# Nrap Nebulin-related-anchoring protein, Mus musculus

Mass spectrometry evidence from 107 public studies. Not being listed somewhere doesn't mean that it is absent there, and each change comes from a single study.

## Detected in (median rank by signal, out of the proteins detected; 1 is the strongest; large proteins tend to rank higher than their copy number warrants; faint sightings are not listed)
diaphragm; rank 71 of 6100 (1 study)
muscle; rank 140 of 3500 (1 study)
flexor digitorum brevis muscle; rank 130 of 1700 (1 study)
muscle-tendon junction; rank 300 of 3400 (1 study)
skeletal muscle fibers; rank 210 of 1500 (3 studies, 170 to 730)
cardiomyocytes; rank 490 of 3900 (2 studies, 180 to 800)
soleus muscle; rank 490 of 3500 (8 studies, middle half 260 to 620)
heart left ventricle; rank 550 of 2900 (7 studies, 130 to 990)
triceps brachii muscle; rank 540 of 2000 (1 study)
left ventricle; rank 840 of 4700 (6 studies, 220 to 1400)
tendon; rank 770 of 3600 (1 study)
quadriceps muscle; rank 730 of 3100 (3 studies, 260 to 970)
tibialis anterior muscle; rank 590 of 2000 (3 studies, 570 to 1200)
extensor digitorum longus muscle; rank 790 of 3400 (2 studies, 210 to 1400)
cardiac outflow tract; rank 1100 of 6200 (1 study)
left atrium; rank 1100 of 5300 (2 studies, 1000 to 1100)
heart; rank 950 of 3800 (28 studies, middle half 360 to 1400)
gastrocnemius muscle; rank 960 of 3400 (5 studies, 590 to 1100)
right atrium; rank 1400 of 5500 (2 studies, 1300 to 1500)
skeletal muscle; rank 1100 of 3500 (14 studies, middle half 370 to 1500)
right ventricle; rank 1400 of 4900 (3 studies, 870 to 1500)
heart infarct border zone; rank 1100 of 2900 (1 study)
monocytic MDSCs; rank 1000 of 1900 (1 study)
cortical GFP-negative cells; rank 1600 of 3900 (2 studies, 1000 to 2100)
small intestine; rank 2500 of 6900 (1 study)
aortic root; rank 1500 of 2400 (1 study)
kidney tubules; rank 2600 of 6600 (1 study)
C2C12 myotubes; rank 2000 of 3800 (3 studies, 1900 to 2400)
adipose tissue; rank 3100 of 6500 (1 study)
colon epithelial cells; rank 3400 of 7300 (2 studies, 2800 to 4000)
thoracic aorta; rank 3800 of 7900 (1 study)
primary myoblasts; rank 2800 of 4100 (1 study)
muscle stem cells; rank 3700 of 6900 (1 study)
brain; rank 4100 of 7400 (1 study)
colon epithelium (Mus musculus with Citrobacter rodentium); rank 4400 of 6300 (1 study)

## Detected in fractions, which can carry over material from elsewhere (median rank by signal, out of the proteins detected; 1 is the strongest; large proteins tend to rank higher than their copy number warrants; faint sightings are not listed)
heart, decellularized extracellular matrix; rank 110 of 2600 (1 study)
heart, membranes; rank 330 of 4900 (1 study)
heart left ventricle, soluble fraction; rank 360 of 3800 (1 study)
skeletal muscle, insoluble fraction; rank 370 of 1800 (1 study)
skeletal muscle, myofibrillar fraction; rank 300 of 1100 (1 study)

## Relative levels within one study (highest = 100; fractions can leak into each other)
left ventricle 100, right ventricle 79, left atrium 48, right atrium 36
muscle-tendon junction 100, skeletal muscle 100, tendon 29
heart 100, skeletal muscle 82, brain 69, spleen 24, down to bone marrow 23

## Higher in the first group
EpCAM+ colonic epithelial cells sorted from distal colon of C57BL/6 mice; CRM12 C. rodentium-attached cells (6 dpi) vs uninfected: 1.5× (n=3)
hearts of 26-day-old Bud23 fl/fl mice; Bud23 knockout (Mck-Cre) vs Cre-negative littermate control: 5.4× (n=3)
heart tissue of mice; heterozygous Chchd10 mutant knock-in vs wild type: 1.5× (n=4)
heart of young mice; cardiac-specific Cox10 knockout vs wild type: 3.2× (n=5)
heart tissue of adult mice; transverse aortic constriction (7 days) vs sham surgery (7 days): 2.2× (n=4)
hearts of mice; AAV wild-type Rbm20 vs PBS, in wild-type mice: 2.5× (n=4)
hearts of mice; Rbm20-R636Q homozygous (DCM) vs wild type, both given PBS: 3.1× (n=4)
left ventricular cardiac tissue of six-month-old mice; desmin knock-out vs wild type: 2.4× (n=5)
NP-40 soluble fraction of left ventricles of 14-17 week old mice; Rbm20 P635L knock-in vs wild type: 1.5× (n=6)
NP-40 soluble fraction of left ventricles of 14-17 week old mice; Rbm20 R636Q knock-in vs wild type: 1.8× (n=6)
mini-gut organoids grown from mouse Lgr5+ intestinal stem cells in Matrigel; differentiated enterocyte-like state (Wnt inhibition with IWP-2) vs crypt-like state (Wnt stimulation with CHIR99021): 30× (n=3)
mini-gut organoids grown in Matrigel from mouse Lgr5+ intestinal stem cells; differentiated (Wnt inhibition, IWP-2) vs crypt-like (Wnt stimulation, CHIR99021): 27× (n=3)
kidney of C57BL/6J mice; 4 weeks vs 1 week of age: 2.6× (n=10)
primary myoblasts isolated from mouse gastrocnemius muscle and expanded in culture; ERK inhibitor (24 h) vs DMSO: 120× (n=3)
laser-microdissected type I fibers of soleus and tibialis anterior muscle from mice; homozygous R349P desmin knock-in vs wild type, type I fibers: quantified only in HOM type I (n=3)
soleus muscle of adult male C57BL/6J mice; hypergravity (3 g) vs normal gravity (1 g): 2.1× (n=5)
subcutaneous white adipose tissue of male C57BL/6J mice; cold (5 °C) vs thermoneutral (30 °C), 3 weeks: 2.2× (n=5)

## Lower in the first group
C2C12 mouse myotubes; T-cadherin siRNA vs control siRNA: 1.6× (n=4)
C2C12 mouse myotubes; sorafenib vs DMSO: 5.2× (n=3)
muscle stem cells from geriatric mice, cultured for 72 h vs muscle stem cells from young mice, cultured for 72 h; geriatric vs young, both with control GFP adenovirus: 5.4× (n=3)
tibialis anterior skeletal muscle of adult mice; p300/CBP double knockout (day 3) vs wild type: 1.8× (n=3)
tibialis anterior skeletal muscle of adult mice; p300/CBP double knockout (day 5) vs wild type: 1.7× (n=3)

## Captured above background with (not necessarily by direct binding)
pull-downs with recombinant human FLNc domains from lysates of differentiated mouse C2 myotubes; FLNc d18-21 pull-down vs FLNc d1-3 pull-down: 18× (n=5)
streptavidin pull-downs from quadriceps muscle of adult mice; titin-BioID knock-in vs wild type: 7.7× (n=3)
streptavidin pull-downs from sternocleidomastoid muscle of biotin-injected mice; neurofascin-155-TurboID proximity labelling vs no-TurboID control: quantified only in Nfasc-TurboID (n=2)

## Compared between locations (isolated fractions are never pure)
heart tissue of mice; left atrium vs left ventricle: 2.1× lower (n=3)
heart tissue of mice; right atrium vs right ventricle: 2× lower (n=3)
myosin-heavy-chain-immunolabeled, laser-microdissected skeletal muscle fibers from soleus and tibialis anterior of wild-type mice; type IIb vs type I fibers: 1.8× lower (n=15)
myosin-heavy-chain-immunolabeled, laser-microdissected skeletal muscle fibers from soleus and tibialis anterior of wild-type mice; type IIx vs type I fibers: 1.9× lower (n=13)
soleus muscle of mice, dissected into parts; tendon vs central muscle: 3.5× lower (n=4)
soleus muscle of mice, dissected into parts; tendon vs muscle-tendon junction: 3.7× lower (n=4)

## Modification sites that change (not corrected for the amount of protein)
S610 and/or S621 phosphorylation (Q80XB4): mouse Ba/F3 pro-B cells expressing JAK2; ruxolitinib and EPO vs EPO alone, wild-type JAK2: 2.3× higher (n=4)
T208 phosphorylation (Q80XB4): muscle bundles of mice; compound 258 (2 h) vs vehicle (2 h): 1.8× lower (n=5)